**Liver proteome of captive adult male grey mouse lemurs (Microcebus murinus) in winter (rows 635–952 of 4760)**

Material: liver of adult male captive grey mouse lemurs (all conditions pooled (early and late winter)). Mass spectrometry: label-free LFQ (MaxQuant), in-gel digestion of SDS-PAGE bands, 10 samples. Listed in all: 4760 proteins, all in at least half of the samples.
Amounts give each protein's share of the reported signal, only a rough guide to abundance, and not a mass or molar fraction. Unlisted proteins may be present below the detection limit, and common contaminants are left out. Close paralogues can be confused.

rank	gene or accession	protein	amount (ppm)
635	XP_020144546.1	polyadenylate-binding protein 1 isoform X2	210
636	XP_020137915.1	heat shock 70 kDa protein 4	210
637	XP_012620069.1	methylmalonyl-CoA epimerase, mitochondrial isoform X4	210
638	XP_012595571.1	histamine N-methyltransferase	210
639	XP_012627180.1	gelsolin isoform X1	210
640	XP_012596976.1	glucokinase isoform X1	210
641	XP_012615833.1	urocanate hydratase-like	210
642	XP_012631737.1	diamine acetyltransferase 2 isoform X1	210
643	XP_012604248.1	matrin-3 isoform X1	210
644	XP_020137243.1	T-complex protein 1 subunit zeta	210
645	XP_020140162.1	3-hydroxybutyrate dehydrogenase type 2-like	210
646	XP_012595793.1	probable 2-oxoglutarate dehydrogenase E1 component DHKTD1, mitochondrial	210
647	XP_020140353.1	carbonyl reductase	210
648	XP_012624696.1	myeloid-derived growth factor	210
649	XP_012617216.2	vitamin D-binding protein	210
650	XP_012636213.1	glutamate--cysteine ligase catalytic subunit	210
651	XP_012608237.1	proteasome subunit beta type-5	210
652	XP_012593817.1	glycine dehydrogenase (decarboxylating), mitochondrial	200
653	XP_020139676.1	macrophage mannose receptor 1	200
654	XP_012617721.1	methyltransferase-like protein 7A	200
655	XP_012633163.1	up-regulated during skeletal muscle growth protein 5	200
656	XP_012619704.1	major vault protein	200
657	XP_012600086.1	2-oxoglutarate dehydrogenase-like, mitochondrial isoform X1	200
658	XP_012616817.1	apolipoprotein E	200
659	XP_012640727.1	4-aminobutyrate aminotransferase, mitochondrial	200
660	XP_012601165.1	polypyrimidine tract-binding protein 1 isoform X4	200
661	XP_012600973.1	protein ERGIC-53	200
662	XP_012618319.1	APOBEC1 complementation factor isoform X1	200
663	XP_012612067.1	acetyl-CoA carboxylase 2 isoform X1	200
664	XP_012614680.1	mitochondrial fission 1 protein	200
665	XP_012603193.1	mitochondrial glutamate carrier 2 isoform X1	200
666	XP_020144498.1	carbonic anhydrase 1	200
667	XP_012611456.1	proteasome activator complex subunit 2	190
668	XP_012593973.1	constitutive coactivator of PPAR-gamma-like protein 1 isoform X1	190
669	XP_012617365.1	Na(+)/H(+) exchange regulatory cofactor NHE-RF3	190
670	XP_012595685.1	actin-related protein 2/3 complex subunit 2	190
671	XP_012629514.1	estradiol 17-beta-dehydrogenase 11	190
672	XP_012611455.1	proteasome activator complex subunit 1	190
673	XP_012633826.1	acyl-CoA dehydrogenase family member 10 isoform X1	190
674	XP_012591317.1	glycine--tRNA ligase	190
675	XP_012613596.1	alanine--glyoxylate aminotransferase 2, mitochondrial isoform X2	190
676	XP_020136238.1	NADH dehydrogenase [ubiquinone] 1 beta subcomplex subunit 8, mitochondrial isoform X2	190
677	XP_012591805.1	tubulin beta chain	190
678	XP_012592635.1	hydroxyacid-oxoacid transhydrogenase, mitochondrial isoform X1	190
679	XP_012640638.1	60S ribosomal protein L37a	190
680	XP_012621376.1	60S ribosomal protein L19	190
681	XP_012627020.1	inter-alpha-trypsin inhibitor heavy chain H3	190
682	XP_012598185.1	glycerol-3-phosphate dehydrogenase, mitochondrial isoform X1	190
683	XP_012617645.1	protein transport protein Sec24A isoform X2	190
684	XP_012605047.1	succinate dehydrogenase [ubiquinone] cytochrome b small subunit, mitochondrial isoform X1	190
685	XP_020139134.1	dolichyl-diphosphooligosaccharide--protein glycosyltransferase subunit 1-like, partial	190
686	XP_012594646.1	cystatin-C	180
687	XP_012613354.1	ATP synthase subunit s, mitochondrial	180
688	XP_012643143.1	F-actin-capping protein subunit beta isoform X4	180
689	XP_020138409.1	ankyrin-1, partial	180
690	XP_012646256.1	NADH dehydrogenase [ubiquinone] 1 alpha subcomplex subunit 7	180
691	XP_012624450.1	endoplasmic reticulum resident protein 44	180
692	XP_012644168.1	lysozyme C	180
693	XP_012632331.1	3-hydroxyisobutyryl-CoA hydrolase, mitochondrial	180
694	XP_012605957.1	UDP-glucose 4-epimerase	180
695	XP_012614655.1	heat shock protein beta-1	180
696	XP_012623595.1	thiamin pyrophosphokinase 1	180
697	XP_012604564.1	retinol-binding protein 2	180
698	XP_012601850.1	adenylosuccinate synthetase isozyme 1	180
699	XP_012598361.1	lysosomal protective protein	180
700	XP_020141909.1	phosphoglucomutase-2 isoform X2	180
701	XP_012630903.1	mitochondrial peptide methionine sulfoxide reductase isoform X2	180
702	XP_012598601.1	unconventional myosin-VI isoform X2	180
703	XP_012627905.1	splicing factor 3B subunit 3	180
704	XP_012642824.1	transmembrane emp24 domain-containing protein 9	180
705	XP_012607012.1	serine--tRNA ligase, cytoplasmic isoform X2	180
706	XP_012609117.1	thiopurine S-methyltransferase	180
707	XP_012624462.1	protein transport protein Sec61 subunit beta	180
708	XP_020143140.1	retinol dehydrogenase 16-like	180
709	XP_020140134.1	alcohol dehydrogenase 1C-like, partial	180
710	XP_012633658.1	heterogeneous nuclear ribonucleoprotein U-like protein 2 isoform X1	180
711	XP_012605663.2	prenylcysteine oxidase 1	180
712	XP_012634105.1	lambda-crystallin homolog isoform X1	170
713	XP_012595657.1	tubulin alpha-4A chain	170
714	XP_020136742.1	asialoglycoprotein receptor 1	170
715	XP_012591112.1	regulator of nonsense transcripts 1 isoform X8	170
716	XP_012596020.1	glyoxalase domain-containing protein 4	170
717	XP_012598686.1	synaptic vesicle membrane protein VAT-1 homolog	170
718	XP_012629968.2	cytochrome P450 2A13-like	170
719	XP_012592940.1	cytosolic beta-glucosidase	170
720	XP_012609099.2	succinate-semialdehyde dehydrogenase, mitochondrial	170
721	XP_012621422.2	importin subunit beta-1	170
722	XP_012627081.1	choline dehydrogenase, mitochondrial	170
723	XP_020136918.1	nodal modulator 1	170
724	XP_012632205.1	macrophage migration inhibitory factor	170
725	XP_012594866.1	proteasome subunit alpha type-4 isoform X1	170
726	XP_012594876.1	isocitrate dehydrogenase	170
727	XP_012629620.1	leucine--tRNA ligase, cytoplasmic	170
728	XP_012636662.1	cytosolic non-specific dipeptidase	170
729	XP_012625016.1	ribonuclease inhibitor isoform X1	170
730	XP_012597449.1	epididymal secretory protein E1	160
731	XP_012640591.1	FGGY carbohydrate kinase domain-containing protein isoform X3	160
732	XP_012610358.1	peptidyl-prolyl cis-trans isomerase FKBP1A	160
733	XP_012597282.2	cytochrome P450 2D17-like	160
734	XP_012625048.1	26S proteasome non-ATPase regulatory subunit 13	160
735	XP_012604407.1	NADH dehydrogenase [ubiquinone] 1 alpha subcomplex subunit 2 isoform X2	160
736	XP_020142020.1	epidermal growth factor receptor kinase substrate 8-like protein 2	160
737	XP_012621407.1	CDGSH iron-sulfur domain-containing protein 3, mitochondrial	160
738	XP_012604929.1	plastin-3 isoform X2	160
739	XP_012600977.1	acetyl-coenzyme A synthetase 2-like, mitochondrial isoform X2	160
740	XP_012626964.1	glycerate kinase	160
741	XP_012635348.1	NADH dehydrogenase [ubiquinone] iron-sulfur protein 5	160
742	XP_012606047.1	chloride intracellular channel protein 4	160
743	XP_012644731.1	acyl-protein thioesterase 1 isoform X1	160
744	XP_012605167.1	NADH dehydrogenase [ubiquinone] 1 beta subcomplex subunit 11, mitochondrial	160
745	XP_012641086.1	proteasome subunit alpha type-3	160
746	XP_012603861.1	5-nucleotidase	160
747	XP_012598649.1	SRA stem-loop-interacting RNA-binding protein, mitochondrial	160
748	XP_012612202.1	NADH dehydrogenase [ubiquinone] iron-sulfur protein 4, mitochondrial isoform X1	160
749	XP_012638254.2	peptidyl-prolyl cis-trans isomerase FKBP3 isoform X1	160
750	XP_012642347.1	U5 small nuclear ribonucleoprotein 200 kDa helicase	160
751	XP_012633346.1	ubiquitin thioesterase OTUB1	160
752	XP_012633164.1	spectrin beta chain, erythrocytic	160
753	XP_012616402.1	nucleolin	160
754	XP_012616110.1	retinol-binding protein 5 isoform X2	160
755	XP_012613552.1	alpha-1B-glycoprotein isoform X1	160
756	XP_012616356.1	glutathione S-transferase A4 isoform X1	160
757	XP_012617745.2	retinol-binding protein 1	160
758	XP_012598551.1	mitochondrial import receptor subunit TOM70 isoform X1	160
759	XP_012607693.2	5-formyltetrahydrofolate cyclo-ligase isoform X1	160
760	XP_012609582.1	SPRY domain-containing protein 4	160
761	XP_012626752.1	acylamino-acid-releasing enzyme isoform X4	160
762	XP_012633341.1	O-acetyl-ADP-ribose deacetylase MACROD1 isoform X2	160
763	XP_012590817.1	transcription elongation factor B polypeptide 1	150
764	XP_012620545.1	antithrombin-III	150
765	XP_012641051.1	serine/threonine-protein phosphatase 2A 65 kDa regulatory subunit A alpha isoform	150
766	XP_012608408.1	cathepsin B	150
767	XP_012622226.2	S-methylmethionine--homocysteine S-methyltransferase BHMT2 isoform X1	150
768	XP_012629209.1	radixin	150
769	XP_012608593.1	sulfite oxidase, mitochondrial	150
770	XP_012617666.1	core histone macro-H2A.1 isoform X4	150
771	XP_020142052.1	methylcrotonoyl-CoA carboxylase subunit alpha, mitochondrial	150
772	XP_012639047.1	peptidyl-prolyl cis-trans isomerase D	150
773	XP_020140863.1	heterogeneous nuclear ribonucleoprotein D0 isoform X3	150
774	XP_012646919.1	GDH/6PGL endoplasmic bifunctional protein isoform X3	150
775	XP_012618034.1	prosaposin isoform X3	150
776	XP_012626684.1	glutamine--tRNA ligase	150
777	XP_020138697.1	peroxisomal membrane protein 2	150
778	XP_012612962.1	spectrin beta chain, non-erythrocytic 2 isoform X2	150
779	XP_012634518.1	ATP-dependent 6-phosphofructokinase, liver type	150
780	XP_012626293.1	60S ribosomal protein L36a-like	150
781	XP_012595548.1	aspartate--tRNA ligase, cytoplasmic	150
782	XP_012620396.1	ras-related protein Rab-1A isoform X2	150
783	XP_020141330.1	eukaryotic translation initiation factor 2 subunit 1	150
784	XP_020141109.1	spectrin alpha chain, erythrocytic 1	140
785	XP_012599903.1	aminopeptidase B isoform X1	140
786	XP_012604266.1	catenin alpha-1 isoform X2	140
787	XP_012629064.1	coatomer subunit delta	140
788	XP_012594102.1	ras-related protein Rab-2A	140
789	XP_020143633.1	collagen alpha-3(VI) chain, partial	140
790	XP_012630066.1	26S protease regulatory subunit 6B	140
791	XP_012629969.1	cytochrome P450 2F5	140
792	XP_020142267.1	adrenodoxin, mitochondrial	140
793	XP_012640391.1	ADP/ATP translocase 1	140
794	XP_012604058.1	lipoamide acyltransferase component of branched-chain alpha-keto acid dehydrogenase complex, mitochondrial	140
795	XP_012644874.1	ethanolamine-phosphate cytidylyltransferase isoform X2	140
796	XP_020139839.1	general vesicular transport factor p115 isoform X2	140
797	XP_012635949.1	protein FAM162A	140
798	XP_012641149.2	isoamyl acetate-hydrolyzing esterase 1 homolog isoform X3	140
799	XP_012640047.1	eukaryotic translation initiation factor 2 subunit 3	140
800	XP_012595464.1	inositol monophosphatase 1	140
801	XP_012638652.1	peptidyl-prolyl cis-trans isomerase FKBP4	140
802	XP_012646033.1	glucosidase 2 subunit beta isoform X1	140
803	XP_012596206.2	unconventional myosin-XVIIIa isoform X17	140
804	XP_012626240.1	endoribonuclease LACTB2	140
805	XP_020142968.1	monofunctional C1-tetrahydrofolate synthase, mitochondrial	140
806	XP_012626344.1	annexin A1	140
807	XP_012604739.1	small nuclear ribonucleoprotein Sm D3	140
808	XP_012616696.1	persulfide dioxygenase ETHE1, mitochondrial isoform X1	140
809	XP_012623510.1	single-stranded DNA-binding protein, mitochondrial	140
810	XP_012630146.1	heterogeneous nuclear ribonucleoprotein L isoform X1	140
811	XP_012635486.2	putative hydrolase RBBP9	140
812	XP_012603268.1	translin isoform X1	140
813	XP_012631956.1	ATP-dependent RNA helicase DDX1	140
814	XP_012614357.1	eukaryotic translation initiation factor 3 subunit C	140
815	XP_012593551.1	RNA-binding protein 3 isoform X2	140
816	XP_012630928.1	bifunctional epoxide hydrolase 2	140
817	XP_012621645.2	glutamyl aminopeptidase	140
818	XP_012627644.1	carnitine O-acetyltransferase isoform X2	140
819	XP_012596963.1	phosphoglycerate mutase 2	140
820	XP_012591948.1	cofilin-2 isoform X1	130
821	XP_012598613.1	cytochrome c oxidase subunit 7A2, mitochondrial isoform X2	130
822	XP_020139655.1	inter-alpha-trypsin inhibitor heavy chain H2	130
823	XP_012622691.1	plasminogen activator inhibitor 1 RNA-binding protein isoform X1	130
824	XP_012595625.1	aspartyl aminopeptidase isoform X3	130
825	XP_012594747.1	cell cycle and apoptosis regulator protein 2 isoform X1	130
826	XP_012613589.1	alpha-methylacyl-CoA racemase isoform X1	130
827	XP_012617345.1	vesicle-trafficking protein SEC22b	130
828	XP_012625598.1	bis(5-nucleosyl)-tetraphosphatase [asymmetrical]	130
829	XP_012613980.1	platelet-activating factor acetylhydrolase IB subunit gamma	130
830	XP_012607360.1	stAR-related lipid transfer protein 5	130
831	XP_012642731.1	vesicular integral-membrane protein VIP36	130
832	XP_012633347.1	stress-induced-phosphoprotein 1	130
833	XP_012625276.1	ras-related protein Rab-18	130
834	XP_012620722.1	splicing factor, proline- and glutamine-rich isoform X1	130
835	XP_012601201.1	phospholipid hydroperoxide glutathione peroxidase, mitochondrial isoform X2	130
836	XP_012625685.1	catenin beta-1	130
837	XP_012616959.1	AP-2 complex subunit sigma	130
838	XP_012637780.2	vacuolar protein sorting-associated protein 29 isoform X3	130
839	XP_012624663.1	programmed cell death 6-interacting protein isoform X2	130
840	XP_012646842.1	proteasome subunit beta type-8 isoform X2	130
841	XP_012613004.1	coronin-1B	130
842	XP_012597918.1	nuclear transport factor 2	130
843	XP_012629307.1	vacuolar protein sorting-associated protein 35 isoform X1	130
844	XP_012594940.1	actin-related protein 3	130
845	XP_020136692.1	basement membrane-specific heparan sulfate proteoglycan core protein	130
846	XP_020141269.1	prostaglandin reductase 2 isoform X2	130
847	XP_012645708.1	alpha-mannosidase 2	130
848	XP_012646553.1	membrane-associated progesterone receptor component 2	130
849	XP_012605710.1	isochorismatase domain-containing protein 2	130
850	XP_012626767.1	mannose-1-phosphate guanyltransferase beta	130
851	XP_012615876.1	ubiquitin carboxyl-terminal hydrolase 5 isoform X3	130
852	XP_012591538.1	actin-related protein 2/3 complex subunit 5	130
853	XP_012623845.1	cytochrome P450 2C23-like	130
854	XP_012614201.1	40S ribosomal protein S27-like	120
855	XP_012635951.1	coiled-coil domain-containing protein 58 isoform X2	120
856	XP_012599841.1	cysteine and glycine-rich protein 1	120
857	XP_012641413.2	UDP-glucuronosyltransferase 2B17-like	120
858	XP_012605648.1	prenylcysteine oxidase 1	120
859	XP_020145840.1	adenylate kinase 2, mitochondrial isoform X4	120
860	XP_012593936.1	coactosin-like protein	120
861	YP_009192253.1	ATP synthase F0 subunit 8 (mitochondrion)	120
862	XP_012605382.1	glycine N-phenylacetyltransferase-like	120
863	XP_012608831.1	proliferation-associated protein 2G4	120
864	XP_012630788.2	60S ribosomal protein L26	120
865	XP_012603012.1	N(G),N(G)-dimethylarginine dimethylaminohydrolase 1 isoform X2	120
866	XP_012613638.1	glucose-6-phosphate 1-dehydrogenase isoform X2	120
867	XP_012623849.1	enoyl-CoA delta isomerase 2, mitochondrial isoform X1	120
868	XP_012635703.1	dynamin-like 120 kDa protein, mitochondrial isoform X2	120
869	XP_012621393.1	LIM and SH3 domain protein 1	120
870	XP_012633502.1	calpain-1 catalytic subunit	120
871	XP_020136513.1	rabankyrin-5 isoform X2	120
872	XP_012613462.1	UPF0568 protein C14orf166 homolog	120
873	XP_012602573.1	26S protease regulatory subunit 7	120
874	XP_012596696.2	ATP synthase subunit gamma, mitochondrial	120
875	XP_012626726.1	transforming protein RhoA	120
876	XP_012609056.1	translocon-associated protein subunit alpha isoform X2	120
877	XP_012595061.1	isobutyryl-CoA dehydrogenase, mitochondrial isoform X2	120
878	XP_012642991.2	V-type proton ATPase catalytic subunit A	120
879	XP_012592903.1	LETM1 and EF-hand domain-containing protein 1, mitochondrial	120
880	XP_012632432.1	splicing factor 3B subunit 1 isoform X1	120
881	XP_012630399.1	calpain small subunit 1 isoform X2	120
882	XP_012594493.1	NADH dehydrogenase [ubiquinone] 1 beta subcomplex subunit 3	120
883	XP_012614493.1	actin-related protein 2/3 complex subunit 1B	120
884	XP_012625552.1	galactose-1-phosphate uridylyltransferase	120
885	XP_012591563.1	26S proteasome non-ATPase regulatory subunit 11	120
886	XP_012621955.1	cytochrome P450 2C21-like	120
887	XP_012600155.2	caldesmon	120
888	XP_012600978.1	adipocyte plasma membrane-associated protein	120
889	XP_012597852.1	26S proteasome non-ATPase regulatory subunit 7	120
890	XP_012624018.1	nitrilase homolog 1 isoform X4	120
891	XP_020139806.1	sideroflexin-1	120
892	XP_012621055.2	lysosome-associated membrane glycoprotein 1, partial	120
893	XP_012630456.1	probable proline dehydrogenase 2	120
894	XP_012619703.1	nicotinate-nucleotide pyrophosphorylase [carboxylating] isoform X6	120
895	XP_012617013.1	alpha-soluble NSF attachment protein	120
896	XP_012634453.1	inorganic pyrophosphatase 2, mitochondrial isoform X1	120
897	XP_012640094.1	eukaryotic translation initiation factor 1A, X-chromosomal	120
898	XP_012623173.1	NAD(P)H-hydrate epimerase	120
899	XP_012627981.1	lysine--tRNA ligase isoform X2	110
900	XP_012646427.1	ATP-binding cassette sub-family D member 3 isoform X1	110
901	XP_012639589.2	glutathione reductase, mitochondrial	110
902	XP_020138024.1	GTP-binding protein SAR1b	110
903	XP_012634638.1	myb-binding protein 1A	110
904	XP_012609273.1	collagen alpha-1(XIV) chain isoform X3	110
905	XP_012594813.1	cytochrome b-c1 complex subunit 9 isoform X1	110
906	XP_012628199.1	mitochondrial 10-formyltetrahydrofolate dehydrogenase	110
907	XP_012641591.1	GTPase IMAP family member 4	110
908	XP_012642558.1	thioredoxin, mitochondrial	110
909	XP_012618346.1	bifunctional 3-phosphoadenosine 5-phosphosulfate synthase 2 isoform X3	110
910	XP_012629411.1	26S protease regulatory subunit 4	110
911	XP_012613457.1	fermitin family homolog 2 isoform X6	110
912	XP_020143157.1	11-cis retinol dehydrogenase isoform X2	110
913	XP_012611936.1	eIF-2-alpha kinase activator GCN1	110
914	XP_012629701.1	copine-3	110
915	XP_012600775.1	glycine cleavage system H protein, mitochondrial, partial	110
916	XP_020141769.1	T-complex protein 1 subunit delta	110
917	XP_012638180.1	NADH dehydrogenase [ubiquinone] iron-sulfur protein 5-like	110
918	XP_012618077.1	GTP-binding protein SAR1a isoform X2	110
919	XP_012623806.1	acidic leucine-rich nuclear phosphoprotein 32 family member A isoform X2	110
920	XP_012595206.1	aldose reductase	110
921	XP_012622289.1	signal recognition particle receptor subunit beta	110
922	XP_012597250.1	serine hydrolase-like protein 2 isoform X1	110
923	XP_012644819.1	peroxisomal acyl-coenzyme A oxidase 2 isoform X1	110
924	XP_012640000.1	14 kDa phosphohistidine phosphatase	110
925	XP_012632570.1	asialoglycoprotein receptor 2	110
926	XP_012615150.1	protein-L-isoaspartate(D-aspartate) O-methyltransferase	110
927	XP_012608618.2	prolyl endopeptidase	110
928	XP_012594240.1	moesin	110
929	XP_012630774.1	leukotriene A-4 hydrolase	110
930	XP_012615632.1	protein transport protein Sec24C isoform X2	110
931	XP_012596215.1	bleomycin hydrolase isoform X3	110
932	XP_012609200.1	rho GDP-dissociation inhibitor 2	110
933	XP_012595739.1	sterol 26-hydroxylase, mitochondrial	110
934	XP_012611501.1	dehydrogenase/reductase SDR family member 1	110
935	XP_012611970.1	mevalonate kinase isoform X4	110
936	XP_020145813.1	programmed cell death protein 6	110
937	XP_012611184.1	ras-related protein Rab-17	110
938	XP_012621331.1	26S proteasome non-ATPase regulatory subunit 3	110
939	XP_012621392.2	insulin-degrading enzyme	110
940	XP_012597147.1	NHP2-like protein 1 isoform X1	110
941	XP_012617737.1	prostaglandin reductase 3 isoform X1	110
942	XP_012633822.1	endoplasmic reticulum resident protein 29 isoform X1	110
943	XP_012628676.1	bystin	110
944	XP_012593087.1	sulfotransferase 1C4 isoform X1	100
945	XP_012634808.1	complement component 1 Q subcomponent-binding protein, mitochondrial	100
946	XP_012622393.1	2-hydroxyacyl-CoA lyase 1 isoform X5	100
947	XP_012608344.2	elongation factor 1-delta isoform X2	100
948	XP_012595486.2	fatty acid-binding protein, epidermal	100
949	XP_012635643.1	acyl carrier protein, mitochondrial	100
950	XP_012597923.1	cytoplasmic dynein 1 light intermediate chain 2	100
951	XP_012600927.1	asparagine--tRNA ligase, cytoplasmic	100
952	XP_012593869.1	alcohol dehydrogenase class 4 mu/sigma chain	100